Title: Homo sapiens TECR (Very-long-chain enoyl-CoA reductase) (entries 1 to 264 of 1056)

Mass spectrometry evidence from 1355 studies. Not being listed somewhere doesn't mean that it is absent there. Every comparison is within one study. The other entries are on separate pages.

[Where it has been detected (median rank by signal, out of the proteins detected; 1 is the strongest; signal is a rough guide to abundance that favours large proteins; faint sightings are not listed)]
  induced hepatocytes	#120 of 5900 (1 study)
  PEO1 cells	#220 of 6300 (1 study)
  BxPC-3 cells	#180 of 3300 (3 studies, 180 to 1100)
  KYSE-270 cells	#290 of 8300 (1 study)
  CHME3 cells	#200 of 3800 (1 study)
  OV231 cells	#280 of 7200 (1 study)
  cultured cancer cells	#310 of 8300 (1 study)
  ABC-1 cells	#210 of 3300 (1 study)
  NCI-H660 cells	#360 of 9500 (1 study)
  organotypic epidermis	#300 of 6700 (1 study)
  glioma stem cells	#330 of 7000 (3 studies, 160 to 870)
  intestinal organoid monolayers (Homo sapiens with microbial community)	#320 of 6300 (1 study)
  colorectal cancer organoids	#320 of 6200 (3 studies, 300 to 1300)
  valve interstitial cells	#360 of 7600 (1 study)
  N/TERT-1 keratinocytes	#350 of 6900 (1 study)
  Huh7 cells (Homo sapiens with MERS coronavirus)	#350 of 6900 (1 study)
  anterior lens capsule	#320 of 5500 (1 study)
  HSMM-C3 cells	#290 of 4100 (1 study)
  MKN45 cells	#230 of 2400 (1 study)
  LS180 cells	#500 of 11000 (1 study)
  2-cell embryo	#390 of 6100 (1 study)
  RH36 cells	#330 of 4300 (1 study)
  skin organoid epidermis	#420 of 7100 (1 study)
  OMM2.3 cells	#290 of 3300 (1 study)
  adipocytes	#310 of 3700 (2 studies, 270 to 350)
  jejunal enteroids	#420 of 6700 (1 study)
  germinal vesicle oocytes	#400 of 6000 (1 study)
  CD4+ CAR-T cells	#370 of 5100 (1 study)
  COR-L24 cells	#480 of 8500 (1 study)
  cultured adipocytes	#410 of 6000 (1 study)
  skin tumor	#430 of 6500 (1 study)
  PNT1A cells	#390 of 5300 (1 study)
  microglia	#470 of 7200 (1 study)
  amnion	#260 of 2100 (1 study)
  pancreatic cancer cells	#460 of 6300 (3 studies, 400 to 1800)
  nasal epithelium ALI culture (Homo sapiens with Severe acute respiratory syndrome coronavirus 2)	#380 of 4300 (1 study)
  nasal epithelium ALI culture	#380 of 4300 (1 study)
  KM12L4a cells	#440 of 5600 (1 study)
  limbal epithelial stem cells	#380 of 4100 (1 study)
  HCC1937 cells	#380 of 4100 (1 study)
  U-87 MG cells	#430 of 5200 (4 studies, 200 to 1200)
  Merkel cell carcinoma xenograft tumor (Homo sapiens with Mus musculus)	#630 of 11000 (1 study)
  enteroids	#490 of 6300 (1 study)
  H441 cells	#540 of 7600 (3 studies, 210 to 620)
  MDA-MB-468 cells	#470 of 5600 (5 studies, 200 to 1500)
  HEK293A cells	#420 of 4400 (1 study)
  SEM cells	#570 of 8100 (1 study)
  gastric cancer cell lines	#550 of 7500 (1 study)
  pericytes	#520 of 6500 (1 study)
  HFE145 cells	#320 of 2400 (1 study)
  293T cells (Homo sapiens with Severe acute respiratory syndrome coronavirus 2)	#570 of 7600 (1 study)
  OVCAR-3 cells	#610 of 8700 (2 studies, 310 to 910)
  placental villi	#370 of 3200 (1 study)
  iPSC-derived astrocytes (Homo sapiens with JC polyomavirus)	#580 of 7600 (1 study)
  SU.86.86 cells	#600 of 7900 (1 study)
  NUGC-4 cells	#320 of 2300 (1 study)
  MDA-MB-415 cells	#430 of 4000 (1 study)
  iPSC-derived endothelial cells	#560 of 6700 (1 study)
  retina	#440 of 4100 (2 studies, 400 to 480)
  Huh7 cells	#580 of 7000 (12 studies, middle half 440 to 770)
  SaOS-2 cells	#590 of 7000 (1 study)
  TT cells	#640 of 8100 (1 study)
  placental villi (Homo sapiens with Zika virus)	#400 of 3200 (1 study)
  differentiated neural progenitor cells	#550 of 5900 (1 study)
  bile duct	#490 of 4600 (1 study)
  A375R cells	#550 of 5600 (1 study)
  RERF-LC-KJ cells	#420 of 3300 (1 study)
  CaOV3 cells	#520 of 5000 (1 study)
  SK-MEL-147 cells	#660 of 8000 (1 study)
  HFF-1 cells (Homo sapiens with Human betaherpesvirus 5)	#520 of 5100 (1 study)
  PSN1 cells	#700 of 8900 (1 study)
  craniopharyngioma	#460 of 3600 (1 study)
  IMR-90 cells	#660 of 7500 (1 study)
  patient-derived glioblastoma cells	#500 of 4100 (1 study)
  CD8+ CAR-T cells	#620 of 6400 (1 study)
  patient-derived tumoroids	#640 of 6600 (1 study)
  ML-2 cells	#600 of 5800 (1 study)
  iPSC-derived dopaminergic neurons	#740 of 8800 (1 study)
  jejunal enterocytes	#620 of 6200 (1 study)
  glioblastoma stem cells	#430 of 2900 (2 studies, 430 to 440)
  subcutaneous adipose tissue	#500 of 3900 (3 studies, 390 to 1500)
  OKF6/TERT1 cells	#520 of 4100 (1 study)
  thoracic aorta	#670 of 6800 (1 study)
  epidermal keratinocytes	#440 of 2900 (3 studies, 420 to 1000)
  BLM cells	#720 of 7700 (1 study)
  PeTa cells	#500 of 3700 (1 study)
  astrocytes (Homo sapiens with Severe acute respiratory syndrome coronavirus 2)	#620 of 5600 (1 study)
  amniotic fluid cells	#430 of 2700 (1 study)
  astrocytes (Homo sapiens with Human immunodeficiency virus 1 with Severe acute respiratory syndrome coronavirus 2)	#630 of 5600 (1 study)
  OE19 cells	#480 of 3200 (1 study)
  OV81.2 cells	#720 of 7200 (1 study)
  GAMG cells	#710 of 7000 (2 studies, 540 to 870)
  granulosa cells	#540 of 4000 (4 studies, 360 to 570)
  HMC3 cells	#760 of 8100 (2 studies, 750 to 780)
  KM12 cells	#630 of 5500 (2 studies, 380 to 880)
  CuFi-5 cells	#520 of 3700 (1 study)
  liver sinusoidal endothelial cells	#710 of 6800 (1 study)
  PC-3 and PC-3M cells	#440 of 2600 (1 study)
  Calu-3 cells	#740 of 7400 (2 studies, 640 to 840)
  intestinal epithelial cell monolayers	#660 of 5500 (1 study)
  UT-7 cells	#680 of 5900 (1 study)
  KM12C cells	#740 of 6800 (1 study)
  LNCaP AI cells	#740 of 6700 (1 study)
  ACH-3P cells	#460 of 2600 (1 study)
  hepatic stellate cells	#730 of 6400 (1 study)
  HEL92.1.7 cells	#710 of 5800 (1 study)
  proximal tubular epithelial cells	#740 of 6400 (1 study)
  MV4-11 cells	#740 of 6300 (6 studies, 470 to 1100)
  SK-MEL-28 cells	#780 of 7000 (2 studies, 750 to 810)
  epidermis	#400 of 1900 (5 studies, 210 to 820)
  LGG275 astrocytoma cells	#680 of 5300 (1 study)
  blastocyst	#720 of 5800 (1 study)
  RPMI-8226 cells	#670 of 4900 (3 studies, 440 to 700)
  LS1034 cells	#850 of 7900 (1 study)
  pancreas	#570 of 3600 (6 studies, 460 to 1500)
  BT-20 cells	#750 of 6000 (2 studies, 390 to 1100)
  hepatocytes	#570 of 3500 (7 studies, 320 to 1100)
  Caco-2 cells	#670 of 4900 (6 studies, 400 to 2500)
  LX-2 cells	#830 of 7300 (2 studies, 690 to 980)
  iPSC-derived cardiac cells	#810 of 6800 (1 study)
  muscle-tendon tissue	#540 of 3000 (1 study)
  T-REx-293 cells	#830 of 7100 (2 studies, 540 to 1100)
  bone marrow plasma cells	#700 of 4900 (2 studies, 240 to 1100)
  PC-3 cells	#760 of 5800 (10 studies, middle half 560 to 850)
  prostate cancer organoids	#840 of 7100 (1 study)
  PLB-985 cells	#770 of 5900 (1 study)
  OE33 cells	#680 of 4600 (2 studies, 580 to 770)
  MFM223 and MDA-MB-231 cells	#840 of 6900 (1 study)
  HMy2.C1R cells	#880 of 7700 (1 study)
  451Lu cells	#630 of 4000 (1 study)
  Jurkat cells	#800 of 6200 (17 studies, middle half 630 to 980)
  Calu-3 cells (Homo sapiens with Severe acute respiratory syndrome coronavirus 2)	#870 of 7400 (4 studies, 420 to 1400)
  neural stem cells	#930 of 8400 (2 studies, 490 to 1400)
  bronchial epithelial cells	#690 of 4600 (2 studies, 660 to 720)
  jejunal mucosa	#820 of 6400 (1 study)
  MD55A3 cells	#900 of 7700 (1 study)
  KM12SM cells	#840 of 6700 (1 study)
  HEK293T cells (Homo sapiens with Severe acute respiratory syndrome coronavirus 2)	#740 of 5200 (1 study)
  NCI-H1975 cells	#760 of 5500 (2 studies, 540 to 980)
  visceral adipose tissue	#490 of 2300 (3 studies, 350 to 1000)
  head and neck squamous cell carcinoma tumor	#1000 of 9200 (1 study)
  Mono-Mac-6 cells	#800 of 6000 (1 study)
  pancreatic β-like cell spheroids	#510 of 2400 (1 study)
  DU145 cells	#820 of 6200 (2 studies, 460 to 1200)
  22Rv1 cells	#740 of 5100 (9 studies, middle half 570 to 990)
  MIA PaCa-2 cells	#790 of 5600 (10 studies, middle half 700 to 1100)
  293T cells	#770 of 5400 (2 studies, 520 to 1000)
  NCI-H23 cells	#780 of 5400 (2 studies, 510 to 1000)
  neuroblastoma cells	#650 of 3800 (1 study)
  T24 cells	#850 of 6400 (2 studies, 730 to 970)
  neural progenitor cells	#910 of 7300 (3 studies, 430 to 1600)
  EOL-1 cells	#820 of 5900 (1 study)
  WM239A cells	#900 of 7200 (1 study)
  ME-1 cells	#810 of 5800 (1 study)
  HepG2 cells	#830 of 6000 (20 studies, middle half 560 to 1200)
  A375 cells	#820 of 5800 (13 studies, middle half 640 to 1500)
  BPH1 cells	#430 of 1600 (1 study)
  A431 cells	#960 of 7900 (3 studies, 520 to 2000)
  iPSC-derived myoblasts	#820 of 5700 (1 study)
  hESC-derived organoids	#920 of 7200 (1 study)
  MEG-01 cells	#930 of 7300 (2 studies, 800 to 1100)
  WaGa cells (Homo sapiens with Merkel cell polyomavirus)	#710 of 4200 (1 study)
  keratinocytes	#700 of 4100 (6 studies, 430 to 1700)
  C-28/I2 cells	#680 of 3800 (1 study)
  trophectoderm-like cells	#1000 of 8600 (1 study)
  MM6 cells	#850 of 5900 (1 study)
  LNCaP cells	#780 of 5000 (8 studies, middle half 610 to 1200)
  SF188 cells	#590 of 2800 (1 study)
  bronchial epithelial cells (Homo sapiens with Severe acute respiratory syndrome coronavirus 2)	#820 of 5400 (1 study)
  bronchial epithelial cells (Homo sapiens with Severe acute respiratory syndrome-related coronavirus)	#830 of 5400 (1 study)
  Hs 578T cells	#860 of 5800 (1 study)
  liver spheroids	#690 of 3700 (2 studies, 660 to 720)
  OMM2.5 cells	#660 of 3400 (1 study)
  HEK293 cells	#880 of 5900 (49 studies, middle half 660 to 1200)
  HaCaT cells (Homo sapiens with Human alphaherpesvirus 1)	#860 of 5800 (1 study)
  LUHMES cells	#780 of 4700 (2 studies, 580 to 980)
  Caco-2 cells (Homo sapiens with Severe acute respiratory syndrome coronavirus 2)	#810 of 5100 (4 studies, 570 to 980)
  ileum	#680 of 3500 (1 study)
  Hep3B2.1-7 cells	#920 of 6600 (1 study)
  hepatocyte spheroids	#650 of 3200 (3 studies, 500 to 1000)
  MKL-1 cells (Homo sapiens with Merkel cell polyomavirus)	#720 of 3900 (1 study)
  OVSAHO cells	#810 of 5000 (1 study)
  iPSC-derived cardiomyocyte differentiation culture	#760 of 4400 (1 study)
  AC16 cells	#930 of 6500 (2 studies, 540 to 1300)
  exocrine pancreas	#880 of 5800 (2 studies, 820 to 940)
  U251 cells	#850 of 5400 (3 studies, 670 to 980)
  BT40 cells	#790 of 4600 (1 study)
  differentiated neurons	#660 of 3200 (1 study)
  SK-N-BE(2) cells	#950 of 6600 (2 studies, 810 to 1100)
  NB4 cells	#820 of 4900 (2 studies, 770 to 880)
  HepaRG cells	#560 of 2200 (3 studies, 560 to 720)
  liver metastasis	#1000 of 7000 (1 study)
  RS4;11 cells	#910 of 5800 (1 study)
  KGN cells	#760 of 4100 (3 studies, 590 to 1200)
  A549 cells (Homo sapiens with Influenza B virus)	#870 of 5300 (1 study)
  dentate gyrus	#840 of 4900 (1 study)
  THP-1 cells (Homo sapiens with Mycobacterium marinum)	#660 of 3100 (1 study)
  intervertebral disc (Homo sapiens with Mycobacterium tuberculosis)	#450 of 1400 (1 study)
  SW480 cells	#970 of 6500 (9 studies, middle half 910 to 1500)
  HPAF-II cells	#620 of 2700 (3 studies, 550 to 810)
  colon organoids	#700 of 3300 (3 studies, 530 to 910)
  oocytes	#530 of 1900 (1 study)
  SNU-C5 cells (Homo sapiens with Escherichia coli)	#1200 of 9100 (1 study)
  THP-1 cells	#800 of 4400 (19 studies, middle half 600 to 1300)
  iPSC-derived astrocytes	#1000 of 6800 (4 studies, 330 to 1200)
  Huh7 xenograft tumor (Homo sapiens with Mus musculus)	#800 of 4400 (1 study)
  MO3.13 cells	#500 of 1700 (3 studies, 470 to 630)
  HK-2 cells	#830 of 4600 (2 studies, 810 to 840)
  SK-MEL-2 cells	#990 of 6600 (1 study)
  Ishikawa cells	#900 of 5400 (2 studies, 630 to 1200)
  sperm	#820 of 4500 (6 studies, 520 to 1400)
  A549 cells (Homo sapiens with Influenza A virus)	#1000 of 7100 (4 studies, 570 to 1100)
  C3A cells	#720 of 3400 (1 study)
  A549-ACE2 cells (Homo sapiens with Severe acute respiratory syndrome-related coronavirus)	#930 of 5700 (1 study)
  EGI-1 cells	#940 of 5800 (1 study)
  neuroepithelial stem cells	#700 of 3200 (1 study)
  HAP1 cells	#1000 of 7000 (12 studies, middle half 920 to 1300)
  diffuse intrinsic pontine glioma cells	#630 of 2600 (1 study)
  skin	#730 of 3400 (9 studies, middle half 590 to 850)
  pericytes (Homo sapiens with Human immunodeficiency virus 1 with Severe acute respiratory syndrome coronavirus 2)	#1000 of 6500 (1 study)
  HD-MB03 cells	#820 of 4300 (2 studies, 570 to 1100)
  TIG-3 cells	#1000 of 6700 (1 study)
  HBLAK cells	#620 of 2400 (1 study)
  RD cells	#1100 of 7700 (2 studies, 920 to 1300)
  hCMEC/D3 cells	#930 of 5500 (2 studies, 900 to 970)
  HLE-B3 cells	#860 of 4600 (1 study)
  Kasumi-1 cells	#910 of 5200 (2 studies, 860 to 970)
  iPSC-derived cardiomyocytes	#990 of 6100 (6 studies, 640 to 1900)
  SK-N-BE(2) cells (Homo sapiens with Human alphaherpesvirus 3)	#950 of 5600 (1 study)
  HBEC3-KT cells	#860 of 4600 (1 study)
  Huh7 cells (Homo sapiens with SARS coronavirus)	#1000 of 6500 (1 study)
  MOLM-13 cells	#980 of 5800 (3 studies, 950 to 1300)
  bladder cancer cell lines	#890 of 4900 (1 study)
  QH cells	#760 of 3500 (1 study)
  SW620 cells	#910 of 5000 (6 studies, 690 to 2400)
  cancer cell lines	#1100 of 6900 (2 studies, 960 to 1200)
  HGEK-16 gingival keratinocytes (Homo sapiens with Aggregatibacter actinomycetemcomitans)	#740 of 3300 (1 study)
  pheochromocytoma cells	#780 of 3600 (1 study)
  HGEK-16 gingival keratinocytes	#730 of 3100 (1 study)
  HGEK-16 gingival keratinocytes (Homo sapiens with Aggregatibacter aphrophilus)	#750 of 3300 (1 study)
  SK-N-BE(2)-C cells	#900 of 4700 (1 study)
  H4 cells	#940 of 5100 (1 study)
  HEK293 Flp-In cells	#1200 of 8400 (1 study)
  1411H cells	#600 of 2100 (1 study)
  stratum corneum	#790 of 3500 (1 study)
  NCI-H292 cells	#1000 of 6000 (1 study)
  SNU-387 cells	#1100 of 6300 (2 studies, 850 to 1300)
  T cells	#870 of 4200 (6 studies, 780 to 1200)
  induced pluripotent stem cells	#1100 of 7300 (18 studies, middle half 880 to 1500)
  NCI-H2030 cells	#1000 of 5600 (2 studies, 980 to 1000)
  olfactory mucosa	#780 of 3300 (1 study)
  SKM-1 cells	#1000 of 6000 (1 study)
  maternal-fetal contact region	#470 of 1200 (1 study)
  MDA-MB-231 cells	#900 of 4500 (37 studies, middle half 700 to 1300)
  H1975 cells	#740 of 3000 (1 study)
  monocyte-derived macrophages	#840 of 3900 (10 studies, middle half 580 to 920)
  primary hepatocytes	#950 of 4900 (3 studies, 820 to 1100)
  HGEK-16 gingival keratinocytes (Homo sapiens with Aggregatibacter aphrophilus with Aggregatibacter actinomycetemcomitans)	#780 of 3300 (1 study)
  H1299 cells	#1200 of 7300 (3 studies, 570 to 1400)
  MCF7 and T47D cells	#1200 of 7400 (1 study)
  LPS141 cells	#1100 of 6600 (1 study)
  CD34+ bone marrow cells	#870 of 4100 (1 study)
  OCI-AML3 cells	#900 of 4300 (3 studies, 860 to 1600)
  low-grade serous ovarian cancer cells	#800 of 3400 (1 study)